== Signal transducer and activator of transcription (STAT3), Bos taurus [F1MX38] ==

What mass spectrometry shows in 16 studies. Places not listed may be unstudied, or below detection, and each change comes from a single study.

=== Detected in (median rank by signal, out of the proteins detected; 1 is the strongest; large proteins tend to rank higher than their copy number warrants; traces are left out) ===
rumen epithelium [rank 460 of 3000 (1 study)]
embryo [rank 370 of 1700 (1 study)]
myoblasts [rank 770 of 4800 (1 study)]
granulosa cells [rank 930 of 4100 (1 study)]
kidney [rank 1200 of 5200 (1 study)]
milk somatic cells [rank 650 of 1500 (1 study)]
corpus luteum [rank 700 of 1700 (1 study)]
oocytes [rank 510 of 840 (1 study)]
peripheral blood lymphocytes [rank 770 of 1900 (1 study)]
anterior pituitary [rank 1100 of 3800 (1 study)]
blastocyst [rank 1100 of 2200 (2 studies, 900 to 1200)]
arcuate nucleus [rank 1500 of 4300 (1 study)]
8-12 cell embryo [rank 1000 of 1600 (1 study)]
endometrial epithelial cells [rank 1100 of 1700 (1 study)]
MDBK cells (Bos taurus with Caprine alphaherpesvirus 1) [rank 2100 of 3100 (1 study)]
MDBK cells [rank 2200 of 3100 (1 study)]
testis [rank 2600 of 4400 (1 study)]

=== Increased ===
pokeweed mitogen (48 h) vs unstimulated, in BNP immune deviant cows, in peripheral blood lymphocytes of cows whose calves had bovine neonatal pancytopenia (immune deviant phenotype): 2.8-fold (n=2)